**Daphnia magna APZ42_017265 (Ras-related protein Rab-6A)**

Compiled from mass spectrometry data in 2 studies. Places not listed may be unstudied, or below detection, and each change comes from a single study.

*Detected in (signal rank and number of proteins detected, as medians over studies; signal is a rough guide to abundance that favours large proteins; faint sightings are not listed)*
whole organism [no. 540 of 2300 (1 study)]
gut [no. 950 of 5000 (1 study)]
whole body [no. 1100 of 4400 (1 study)]